# PF3D7_0523100 (Mitochondrial-processing peptidase subunit alpha, putative), Plasmodium falciparum

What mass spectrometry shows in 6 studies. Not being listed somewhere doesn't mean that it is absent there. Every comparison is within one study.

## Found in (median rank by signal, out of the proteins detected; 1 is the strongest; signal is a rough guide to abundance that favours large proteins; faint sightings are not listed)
stage V gametocytes; no. 230 of 2300 (1 study)
gametocytes; no. 430 of 4300 (1 study)
cultured cells; no. 470 of 3800 (2 studies, 330 to 610)
asexual blood stage (Plasmodium falciparum with Homo sapiens); no. 650 of 5900 (1 study)
cultured cells (Plasmodium falciparum with Homo sapiens); no. 1100 of 2500 (1 study)

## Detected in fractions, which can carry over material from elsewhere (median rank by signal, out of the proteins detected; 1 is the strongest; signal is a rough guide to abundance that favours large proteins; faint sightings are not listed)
gametocytes, 35-45% sucrose fraction; no. 26 of 1700 (1 study)
gametocytes, 45-60% sucrose fraction; no. 32 of 1700 (1 study)
gametocytes, 25-35% sucrose fraction; no. 140 of 1600 (1 study)